# I79_023361 (Sulfurtransferase), Cricetulus griseus

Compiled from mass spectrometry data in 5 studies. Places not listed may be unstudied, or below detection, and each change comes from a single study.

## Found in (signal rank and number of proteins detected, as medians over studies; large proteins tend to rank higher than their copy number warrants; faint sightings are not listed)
- CHO-K1GS cells  rank 930 of 4700 (1 study)
- CHO-K1 cells  rank 880 of 3700 (4 studies, 330 to 1900)

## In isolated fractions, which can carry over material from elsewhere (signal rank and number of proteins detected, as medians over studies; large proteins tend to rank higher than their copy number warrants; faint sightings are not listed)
- CHO cells, subcellular fractions pooled  rank 990 of 4600 (1 study)